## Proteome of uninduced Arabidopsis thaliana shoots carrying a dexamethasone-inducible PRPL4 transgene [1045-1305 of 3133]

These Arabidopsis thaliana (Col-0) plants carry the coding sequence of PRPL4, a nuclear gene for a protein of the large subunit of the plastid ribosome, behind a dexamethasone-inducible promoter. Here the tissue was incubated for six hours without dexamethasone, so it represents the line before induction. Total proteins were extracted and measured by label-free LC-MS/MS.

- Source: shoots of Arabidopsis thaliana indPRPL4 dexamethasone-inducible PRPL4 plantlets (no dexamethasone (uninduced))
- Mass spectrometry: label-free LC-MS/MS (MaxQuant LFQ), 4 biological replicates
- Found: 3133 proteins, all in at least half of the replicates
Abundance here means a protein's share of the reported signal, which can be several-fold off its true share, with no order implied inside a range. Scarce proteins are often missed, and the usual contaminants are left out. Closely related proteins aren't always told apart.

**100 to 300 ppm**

| id | protein |
| --- | --- |
| ABCI6 | ABC transporter I family member 6, chloroplastic |
| ACS | Acetyl-coenzyme A synthetase, chloroplastic/glyoxysomal |
| ACX1 | Peroxisomal acyl-coenzyme A oxidase 1 |
| AGP31 | Non-classical arabinogalactan protein 31 |
| AKHSDH1 | Bifunctional aspartokinase/homoserine dehydrogenase 1, chloroplastic |
| ALB3 | Inner membrane protein ALBINO3, chloroplastic |
| ALDH5F1 | Succinate-semialdehyde dehydrogenase, mitochondrial |
| AT1G01080 | RNA-binding (RRM/RBD/RNP motifs) family protein |
| AT1G03220.1 | Eukaryotic aspartyl protease family protein |
| At1g04040 | HAD superfamily, subfamily IIIB acid phosphatase |
| AT1G17100.1 | SOUL heme-binding family protein |
| AT1G18070 | Translation elongation factor EF1A/initiation factor IF2gamma family protein |
| At1g22410 | Class-II DAHP synthetase family protein |
| AT1G45201.1 | triacylglycerol lipase-like 1 |
| At1g75280 | Isoflavone reductase homolog P3 |
| AT2G21385 | unknown protein |
| AT2G21620 | Adenine nucleotide alpha hydrolases-like superfamily protein |
| At2g27900 | AT2G27900 protein |
| At2g40290 | Eukaryotic translation initiation factor 2 subunit alpha homolog |
| At2g40660 | Nucleic acid-binding, OB-fold-like protein |
| At3g02880 | Probable inactive receptor kinase At3g02880 |
| AT3G08030 | Protein of unknown function, DUF642 |
| AT3G12050 | Aha1 domain-containing protein |
| At3g13860 | Chaperonin CPN60-like 2, mitochondrial |
| At3g17020 | Adenine nucleotide alpha hydrolases-like superfamily protein |
| AT3G52500.1 | Eukaryotic aspartyl protease family protein |
| AT3G57890 | Tubulin binding cofactor C domain-containing protein |
| AT4G22010.1 | SKU5 similar 4 |
| At4g28440 | Uncharacterized protein At4g28440 |
| At4g39970 | Haloacid dehalogenase-like hydrolase domain-containing protein At4g39970 |
| AT5G13420.1 | Aldolase-type TIM barrel family protein |
| At5g19370 | Rhodanese-like/PpiC domain-containing protein 12, chloroplastic |
| At5g45170 | Haloacid dehalogenase-like hydrolase (HAD) superfamily protein |
| At5g47030 | ATP synthase subunit delta', mitochondrial |
| BASS2 | Sodium/pyruvate cotransporter BASS2, chloroplastic |
| BIG5 | Brefeldin A-inhibited guanine nucleotide-exchange protein 5 |
| CAD7 | Cinnamyl alcohol dehydrogenase 7 |
| CAS | Exportin-2 |
| CBSX2 | CBS domain-containing protein CBSX2, chloroplastic |
| CCaP2 | Cytosolic calcium-binding protein 2 |
| CCH | Copper transport protein CCH |
| CEQORH | Chloroplast envelope quinone oxidoreductase homolog |
| CLPR2 | ATP-dependent Clp protease proteolytic subunit-related protein 2, chloroplastic |
| CLPT2 | ATP-dependent Clp protease ATP-binding subunit CLPT2, chloroplastic |
| CP31B | RNA-binding protein CP31B, chloroplastic |
| CPSF160 | Cleavage and polyadenylation specificity factor subunit 1 |
| CXE12 | Probable carboxylesterase 12 |
| CYP37 | Peptidyl-prolyl cis-trans isomerase CYP37, chloroplastic |
| CYTC-1 | Cytochrome c-1 |
| EIF2B | Eukaryotic translation initiation factor 2 subunit beta |
| FDH | 3-ketoacyl-CoA synthase 10 |
| FLA7 | Fasciclin-like arabinogalactan protein 7 |
| FOLD2 | Bifunctional protein FolD 2 |
| FTRC | Ferredoxin-thioredoxin reductase catalytic chain, chloroplastic |
| FTSZ1 | Cell division protein FtsZ homolog 1, chloroplastic |
| GATA | Glutamyl-tRNA(Gln) amidotransferase subunit A, chloroplastic/mitochondrial |
| GATB | Glutamyl-tRNA(Gln) amidotransferase subunit B, chloroplastic/mitochondrial |
| GLN1-1 | Glutamine synthetase cytosolic isozyme 1-1 |
| GLPK | Glycerol kinase |
| GRXC2 | Glutaredoxin-C2 |
| HCF173 | Protein HIGH CHLOROPHYLL FLUORESCENCE PHENOTYPE 173, chloroplastic |
| HPR2 | Glyoxylate/hydroxypyruvate reductase A HPR2 |
| HXK1 | Hexokinase-1 |
| IMDH2 | 3-isopropylmalate dehydrogenase 2, chloroplastic |
| IMPA1 | Importin subunit alpha-1 |
| ISPF | 2-C-methyl-D-erythritol 2,4-cyclodiphosphate synthase, chloroplastic |
| KCR1 | Very-long-chain 3-oxoacyl-CoA reductase 1 |
| LACS1 | Long chain acyl-CoA synthetase 1 |
| LEC | Lectin-like protein LEC |
| LIL3.1 | Light-harvesting complex-like protein 3 isotype 1, chloroplastic |
| LLP | Lectin-like protein |
| MIRO1 | Mitochondrial Rho GTPase 1 |
| NAD-ME2 | NAD-dependent malic enzyme 2, mitochondrial |
| NAD9 | NADH dehydrogenase [ubiquinone] iron-sulfur protein 3 |
| NAGK | Acetylglutamate kinase, chloroplastic |
| NAP1;2 | Nucleosome assembly protein 1;2 |
| NSP5 | Thiohydroximate-O-sulfate sulfur/sulfate-lyase (nitrile-forming) NSP5 |
| NTR2 | Thioredoxin reductase 2 |
| OPR1 | 12-oxophytodienoate reductase 1 |
| OVA3 | Glutamate--tRNA ligase, chloroplastic/mitochondrial |
| PATL3 | Patellin-3 |
| PHB2 | Prohibitin-2, mitochondrial |
| PHOT2 | Phototropin-2 |
| PIN1 | Peptidyl-prolyl cis-trans isomerase Pin1 |
| PP2AA2 | Serine/threonine-protein phosphatase 2A 65 kDa regulatory subunit A beta isoform |
| QCR7-1 | Cytochrome b-c1 complex subunit 7-1, mitochondrial |
| RBP45B | Polyadenylate-binding protein RBP45B |
| RHD3 | Protein ROOT HAIR DEFECTIVE 3 |
| RP1 | Pyruvate, phosphate dikinase regulatory protein 1, chloroplastic |
| RPL10C | Large ribosomal subunit protein uL16x |
| RPL7AB | Large ribosomal subunit protein eL8y |
| rps14 | Small ribosomal subunit protein uS14c |
| SDH1-1 | Succinate dehydrogenase [ubiquinone] flavoprotein subunit 1, mitochondrial |
| STR11 | Rhodanese-like domain-containing protein 11, chloroplastic |
| TIL | Temperature-induced lipocalin-1 |
| TL17 | Thylakoid lumenal 17.4 kDa protein, chloroplastic |
| TMN2 | Transmembrane 9 superfamily member 2 |
| TOC33 | Translocase of chloroplast 33, chloroplastic |
| TOM40-1 | Mitochondrial import receptor subunit TOM40-1 |
| TPL/TPR1 | Protein TOPLESS |
| TRN1 | Transportin-1 |
| VHA-F | V-type proton ATPase subunit F |
| WAK1/WAK4/WAK2/… | Wall-associated receptor kinase 1 |
| WHY1 | Single-stranded DNA-binding protein WHY1, chloroplastic |

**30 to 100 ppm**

| symbol | name |
| --- | --- |
| AATP1 | ADP,ATP carrier protein 1, chloroplastic |
| ABCF1 | ABC transporter F family member 1 |
| ABCI8 | Iron-sulfur cluster assembly SufBD family protein ABCI8, chloroplastic |
| ACC1 | Acetyl-CoA carboxylase 1 |
| ACR12 | ACT domain-containing protein ACR12 |
| AHA3 | ATPase 3, plasma membrane-type |
| AHB1 | Anaerobic nitrite reductase AHB1 |
| AKHSDH2 | Bifunctional aspartokinase/homoserine dehydrogenase 2, chloroplastic |
| ALDH12A1 | Delta-1-pyrroline-5-carboxylate dehydrogenase 12A1, mitochondrial |
| AMI1 | Amidase 1 |
| ANN4 | Annexin D4 |
| APS2 | ATP sulfurylase 2 |
| APT1 | Adenine phosphoribosyltransferase 1, chloroplastic |
| ARL8A | ADP-ribosylation factor-like protein 8a |
| ASE2 | Amidophosphoribosyltransferase 2, chloroplastic |
| At1g02150 | Pentatricopeptide repeat-containing protein At1g02150 |
| At1g21440 | Phosphoenolpyruvate carboxylase family protein |
| At1g27090 | glycine-rich protein |
| At1g52670 | Single hybrid motif superfamily protein |
| AT1G55450 | S-adenosyl-L-methionine-dependent methyltransferases superfamily protein |
| At1g62020 | Coatomer subunit alpha-1 |
| At2g20760 | Clathrin light chain 1 |
| At2g21530 | SMAD/FHA domain-containing protein |
| At2g30930 | unknown protein |
| At2g31390 | Probable fructokinase-1 |
| AT2G34250 | SecY protein transport family protein |
| AT2G45990 | unknown protein |
| At3g03920 | Putative H/ACA ribonucleoprotein complex subunit 1-like protein 1 |
| AT4G09040 | RNA-binding (RRM/RBD/RNP motifs) family protein |
| At4g10300 | RmlC-like cupins superfamily protein |
| AT4G39960.1 | Molecular chaperone Hsp40/DnaJ family protein |
| AT5G03880.1 | Thioredoxin family protein |
| At5g06060 | Tropinone reductase homolog At5g06060 |
| AT5G08570.1 | Pyruvate kinase family protein |
| At5g11420 | BIIDXI-like protein At5g11420 |
| At5g11560 | catalytics |
| At5g13030 | unknown protein |
| AT5G14030.4 | translocon-associated protein beta (TRAPB) family protein |
| At5g14590 | Isocitrate dehydrogenase [NADP], chloroplastic/mitochondrial |
| AT5G19140 | Aluminium induced protein with YGL and LRDR motifs |
| At5g22580 | Stress-response A/B barrel domain-containing protein At5g22580 |
| AT5G37360.1 | unknown protein |
| At5g46580 | Pentatricopeptide repeat-containing protein At5g46580, chloroplastic |
| AT5G48220 | Aldolase-type TIM barrel family protein |
| At5g61970 | signal recognition particle-related / SRP-related |
| At5g64460 | Phosphoglycerate mutase-like protein 1 |
| ATAB2 | Protein TAB2 homolog, chloroplastic |
| atpI | ATP synthase subunit a, chloroplastic |
| BAG7 | BAG family molecular chaperone regulator 7 |
| BGAL1 | Beta-galactosidase 1 |
| BIP2 | Heat shock 70 kDa protein BIP2 |
| BPA1 | Binding partner of ACD11 1 |
| CBR2 | NADH-cytochrome b5 reductase-like protein |
| CBSX3 | CBS domain-containing protein CBSX3, mitochondrial |
| CER2 | Protein ECERIFERUM 2 |
| CINV1 | Alkaline/neutral invertase CINV1 |
| COX5B-1 | Cytochrome c oxidase subunit 5b-1, mitochondrial |
| CPN10-2 | 10 kDa chaperonin 2, chloroplastic |
| CRR41 | Protein CHLORORESPIRATORY REDUCTION 41, chloroplastic |
| CSI1 | Protein CELLULOSE SYNTHASE INTERACTIVE 1 |
| E1-BETA-2 | Pyruvate dehydrogenase E1 component subunit beta-3, chloroplastic |
| EMB2247 | Valine--tRNA ligase, chloroplastic/mitochondrial 2 |
| EMB2761 | Threonine--tRNA ligase, chloroplastic/mitochondrial 2 |
| EMB3004 | Bifunctional 3-dehydroquinate dehydratase/shikimate dehydrogenase, chloroplastic |
| ERF1-2/ERF1-3 | Eukaryotic peptide chain release factor subunit 1-2 |
| FAP1 | Fatty-acid-binding protein 1 |
| FER3 | Ferritin-3, chloroplastic |
| FKBP16-4 | Peptidyl-prolyl cis-trans isomerase FKBP16-4, chloroplastic |
| FTSH11 | ATP-dependent zinc metalloprotease FTSH 11, chloroplastic/mitochondrial |
| FTSH8 | ATP-dependent zinc metalloprotease FTSH 8, chloroplastic |
| FYPP1 | Phytochrome-associated serine/threonine-protein phosphatase 1 |
| G6PD1 | Glucose-6-phosphate 1-dehydrogenase 1, chloroplastic |
| GAL1 | Galactokinase |
| GAMMACAL1/GAMMACAL2 | Gamma carbonic anhydrase-like 1, mitochondrial |
| GLB1 | Nitrogen regulatory protein P-II homolog |
| GLX2-2 | Hydroxyacylglutathione hydrolase cytoplasmic |
| GSTL2 | Glutathione S-transferase L2, chloroplastic |
| HAT | Zinc finger BED domain-containing protein DAYSLEEPER |
| HINT1 | Adenylylsulfatase HINT1 |
| HIRD11 | Dehydrin HIRD11 |
| HISN1A | ATP phosphoribosyltransferase 1, chloroplastic |
| HO1 | Heme oxygenase 1, chloroplastic |
| HP30-1 | Chloroplastic import inner membrane translocase subunit HP30-1 |
| HSP90-2 | Heat shock protein 90-2 |
| HSP90-6 | Heat shock protein 90-6, mitochondrial |
| IGMT4/IGMT1 | Indole glucosinolate O-methyltransferase 4 |
| ILA | Protein ILITYHIA |
| IMDH3 | 3-isopropylmalate dehydrogenase 3, chloroplastic |
| KIN14A | Kinesin-like protein KIN-14A |
| LHCA6 | Photosystem I chlorophyll a/b-binding protein 6, chloroplastic |
| LHCB4.3 | Chlorophyll a-b binding protein CP29.3, chloroplastic |
| LIR1 | Light-regulated protein 1, chloroplastic |
| ML3 | MD-2-related lipid-recognition protein 3 |
| MRF3 | MA3 DOMAIN-CONTAINING TRANSLATION REGULATORY FACTOR 3 |
| MUR1 | GDP-mannose 4,6 dehydratase 2 |
| NAD7 | NADH dehydrogenase [ubiquinone] iron-sulfur protein 2 |
| ndhK | NAD(P)H-quinone oxidoreductase subunit K, chloroplastic |
| ndhN | NAD(P)H-quinone oxidoreductase subunit N, chloroplastic |
| ndhU | NAD(P)H-quinone oxidoreductase subunit U, chloroplastic |
| NLP3 | Omega-amidase, chloroplastic |
| NMT1 | Glycylpeptide N-tetradecanoyltransferase 1 |
| NRS/ER | Bifunctional dTDP-4-dehydrorhamnose 3,5-epimerase/dTDP-4-dehydrorhamnose reductase |
| NSF | Vesicle-fusing ATPase |
| OASC | Cysteine synthase, mitochondrial |
| OEP24B | Outer envelope pore protein 24B, chloroplastic |
| OTC | Ornithine transcarbamylase, chloroplastic |
| OTU2 | OVARIAN TUMOR DOMAIN-containing deubiquitinating enzyme 2 |
| OVA2 | Isoleucine--tRNA ligase, chloroplastic/mitochondrial |
| PAG1 | Proteasome subunit alpha type-3 |
| PCS1 | Glutathione gamma-glutamylcysteinyltransferase 1 |
| PGD3 | 6-phosphogluconate dehydrogenase, decarboxylating 3, chloroplastic |
| PIP1-1 | Aquaporin PIP1-1 |
| PLAT2 | PLAT domain-containing protein 2 |
| PNSL2 | Photosynthetic NDH subunit of lumenal location 2, chloroplastic |
| PNSL3 | Photosynthetic NDH subunit of lumenal location 3, chloroplastic |
| PPDK | Pyruvate, phosphate dikinase 1, chloroplastic |
| PXM16 | Insulin-degrading enzyme-like 1, peroxisomal |
| RABC1 | Ras-related protein RABC1 |
| RABG3F | Ras-related protein RABG3f |
| RAF1.2 | Rubisco accumulation factor 1.2, chloroplastic |
| RCCR | Red chlorophyll catabolite reductase, chloroplastic |
| RGGB | RGG repeats nuclear RNA binding protein B |
| RH38 | DEAD-box ATP-dependent RNA helicase 38 |
| RH6 | DEAD-box ATP-dependent RNA helicase 6 |
| RPL32B | Large ribosomal subunit protein eL32y |
| RPL8C | Large ribosomal subunit protein uL2x |
| rpoA | DNA-directed RNA polymerase subunit alpha |
| RPP2B | Large ribosomal subunit protein P2y |
| RPP3B | Large ribosomal subunit protein P3y |
| RPS11C | Small ribosomal subunit protein uS17x |
| rps19 | Small ribosomal subunit protein uS19c |
| RPS29A | Small ribosomal subunit protein uS14z/uS14y/uS14x |
| RPS31 | Small ribosomal subunit protein bTHXc |
| RPS6 | Small ribosomal subunit protein bS6c |
| RTNLB1 | Reticulon-like protein B1 |
| SBT1.7 | Subtilisin-like protease SBT1.7 |
| SDR1 | (+)-neomenthol dehydrogenase |
| SEC13A | Protein transport protein SEC13 homolog A |
| SEC23F | Protein transport protein SEC23 F |
| SHM3 | Serine hydroxymethyltransferase 3, chloroplastic |
| SOX | Sulfite oxidase |
| SPDSYN2 | Spermidine synthase 2 |
| SPP | Stromal processing peptidase, chloroplastic |
| STIC2 | Nucleoid-associated protein At2g24020, chloroplastic |
| STR16 | Thiosulfate sulfurtransferase 16, chloroplastic |
| TGH | G patch domain-containing protein TGH |
| TIC214 | Protein TIC 214 |
| TIF3D1 | Eukaryotic translation initiation factor 3 subunit D |
| TMN11 | Transmembrane 9 superfamily member 11 |
| U2A' | U2 small nuclear ribonucleoprotein A' |
| UBC28/UBC10/UBC9/… | Ubiquitin-conjugating enzyme E2 28 |
| UCR1-1/UCR1-2 | Cytochrome b-c1 complex subunit Rieske-1, mitochondrial |
| UGT78D1 | Flavonol-3-O-rhamnosyltransferase |
| UGT88A1 | UDP-glycosyltransferase 88A1 |
| VSR4/VSR3 | Vacuolar-sorting receptor 4 |
| YBEY | Endoribonuclease YBEY, chloroplastic |
| YMF19 | ATP synthase protein YMF19 |